**Ppfibp2, PPFIA binding protein 2, Rattus norvegicus**

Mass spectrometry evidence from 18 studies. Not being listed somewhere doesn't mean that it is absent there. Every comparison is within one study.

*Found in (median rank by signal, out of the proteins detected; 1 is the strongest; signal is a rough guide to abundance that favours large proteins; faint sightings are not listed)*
• liver [#2200 of 4100 (5 studies, 1600 to 2900)]
• cultured neuronal cells [#2800 of 6300 (1 study)]
• heart [#2800 of 6400 (3 studies, 820 to 4400)]
• kidney [#3100 of 7300 (3 studies, 2200 to 3900)]
• lung [#3300 of 7600 (2 studies, 2400 to 4300)]
• submandibular gland [#2800 of 4700 (1 study)]
• neurointermediate lobe of pituitary [#4000 of 7300 (2 studies, 3600 to 4400)]
• kidney tubules [#3800 of 5900 (1 study)]
• glomerulus [#4000 of 6200 (1 study)]
• spinal cord [#4400 of 7100 (1 study)]
• primitive heart tube [#4900 of 7100 (1 study)]

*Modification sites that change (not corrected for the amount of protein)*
• S328 phosphorylation (G3V9H6): hyperosmotic stress vs untreated — differentiated rat L6 myotubes — 2.2-fold higher (n=3)
• S384 phosphorylation (G3V9H6): aripiprazole vs untreated — differentiated rat L6 myotubes — 3.4-fold higher (n=4)
• S384 phosphorylation (G3V9H6): thapsigargin vs untreated — differentiated rat L6 myotubes — 7.1-fold higher (n=4)
• S386 phosphorylation (G3V9H6): aripiprazole vs untreated — differentiated rat L6 myotubes — 2.5-fold higher (n=4)
• S386 phosphorylation (G3V9H6): hyperosmotic stress vs untreated — differentiated rat L6 myotubes — 3.7-fold higher (n=3)